# Pitpna (Phosphatidylinositol transfer protein alpha isoform), Rattus norvegicus

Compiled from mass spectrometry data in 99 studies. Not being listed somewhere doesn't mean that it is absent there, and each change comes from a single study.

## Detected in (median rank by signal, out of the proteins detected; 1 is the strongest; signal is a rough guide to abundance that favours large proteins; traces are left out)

- frontal cortex	#220 of 5800 (2 studies, 180 to 260)
- lateral septum	#180 of 3800 (1 study)
- medial prefrontal cortex	#280 of 4500 (1 study)
- neurointermediate lobe of pituitary	#400 of 7400 (2 studies, 360 to 450)
- nucleus accumbens	#430 of 5900 (2 studies, 400 to 460)
- hippocampus	#380 of 4200 (10 studies, middle half 360 to 420)
- cultured neuronal cells	#510 of 6300 (1 study)
- medial amygdala	#440 of 4500 (1 study)
- INS-1 832/13 cells	#400 of 3200 (1 study)
- neocortex	#410 of 3300 (1 study)
- spinal cord	#570 of 6200 (3 studies, 420 to 1500)
- cerebral cortex	#480 of 3900 (1 study)
- NR8383 cells	#490 of 3700 (2 studies, 470 to 510)
- INS-1E cells	#650 of 6300 (2 studies, 500 to 800)
- brain	#470 of 3000 (8 studies, middle half 350 to 580)
- thymus	#550 of 3800 (1 study)
- spermatocytes	#590 of 4300 (1 study)
- spermatids	#600 of 4200 (1 study)
- NR8383 macrophages	#340 of 1300 (1 study)
- cochlea	#460 of 2000 (1 study)
- cerebellum molecular layer	#800 of 5100 (1 study)
- cerebellar white matter	#790 of 4900 (1 study)
- spleen	#580 of 2600 (1 study)
- trigeminal ganglion	#800 of 4800 (1 study)
- right atrium	#880 of 5700 (1 study)
- oligodendrocyte precursor cells	#690 of 3400 (1 study)
- INS-1 cells	#840 of 5000 (1 study)
- left atrium	#880 of 5600 (1 study)
- submandibular gland	#840 of 4700 (1 study)
- lung	#890 of 5100 (3 studies, 560 to 960)
- right ventricle	#970 of 5300 (1 study)
- cardiomyocytes	#800 of 3500 (4 studies, 610 to 1400)
- C6 cells	#510 of 1300 (1 study)
- cortical neurons	#850 of 3300 (2 studies, 710 to 980)
- spinal dorsal horn	#610 of 1700 (1 study)
- retina	#400 of 690 (1 study)
- astrocytes	#710 of 2200 (2 studies, 500 to 920)
- visual cortex	#660 of 1900 (1 study)
- left ventricle	#1100 of 5400 (1 study)
- cardiac fibroblasts	#840 of 2800 (1 study)
- ependymal cells	#550 of 1100 (1 study)
- colon	#700 of 1800 (1 study)
- skeletal muscle	#850 of 2600 (2 studies, 680 to 1000)
- Sertoli cells	#1200 of 4400 (1 study)
- bone marrow mesenchymal stromal cells	#1600 of 7300 (1 study)
- cardiomyocyte-neuron co-culture	#960 of 2500 (1 study)
- heart	#1100 of 3100 (12 studies, middle half 760 to 1300)
- heart ventricle	#920 of 2100 (1 study)
- heart left ventricle	#1200 of 3300 (4 studies, 690 to 1500)
- RCS cells	#1200 of 3400 (1 study)
- PC12 cells	#1200 of 3600 (3 studies, 440 to 1300)
- kidney	#1500 of 5100 (5 studies, 940 to 2400)
- testis	#1200 of 3000 (4 studies, 830 to 1300)
- glomerulus	#2000 of 6200 (1 study)
- liver	#1500 of 3500 (10 studies, middle half 1300 to 1700)
- urine	#1100 of 1900 (1 study)
- ovary	#1300 of 2400 (1 study)
- prostate	#1700 of 3900 (1 study)
- kidney tubules	#2100 of 5900 (1 study)
- primitive heart tube	#2800 of 7100 (1 study)
- R28 cells	#2200 of 4200 (1 study)
- heart primordium	#3300 of 7200 (1 study)

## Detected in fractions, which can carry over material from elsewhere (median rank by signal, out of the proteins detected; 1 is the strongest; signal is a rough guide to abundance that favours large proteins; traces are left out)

- INS-1E cells, cytoplasm	#220 of 6800 (1 study)
- prefrontal cortex, cytosol	#110 of 1200 (2 studies, 100 to 110)
- frontal cortex, synaptosomes	#270 of 6700 (1 study)
- cultured neuronal cells, culture medium	#240 of 2900 (1 study)
- NR8383 cells, culture medium	#180 of 780 (1 study)
- prefrontal cortex, synaptosol	#190 of 850 (1 study)
- hippocampus, synaptoneurosomes	#470 of 3800 (1 study)
- PC12 cells, culture medium	#440 of 1900 (1 study)
- striatum, membranes	#560 of 2400 (1 study)

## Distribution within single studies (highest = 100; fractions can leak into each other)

- brain 100, lung 40, spleen 35, heart 30, down to liver 19
- fractions of INS-1E cells: cytoplasm 100, whole 33, membranes 1, nucleus 1

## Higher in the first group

- 3 days of differentiation vs undifferentiated myoblasts [membrane-enriched fraction of rat L6 myoblast cell line differentiated into myotubes]: 1.4-fold (n=3)
- 7-day myotubes vs undifferentiated myoblasts [membrane-enriched fraction of rat L6 myoblast cell line differentiated into myotubes]: 1.7-fold (n=3)

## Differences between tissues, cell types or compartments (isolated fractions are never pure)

- synaptic vesicle fraction vs synaptosome fraction [Rattus norvegicus brain]: 6.6-fold lower (n=3)
- brain vs liver [Rattus norvegicus]: 4.6-fold higher (n=3)
- cytoplasm vs total lysate [Rattus norvegicus INS-1E cells]: 2.2-fold higher (n=3)
- membrane fraction vs total lysate [Rattus norvegicus INS-1E cells]: 42-fold lower (n=3)
- nucleus vs total lysate [Rattus norvegicus INS-1E cells]: 34-fold lower (n=3)
- liver vs brain [Rattus norvegicus]: 5.6-fold lower (n=8, technical repeats)
- testis vs liver, both fresh frozen [Rattus norvegicus]: 1.6-fold higher (n=4)
- testis vs liver [Rattus norvegicus]: 2.1-fold higher (n=3)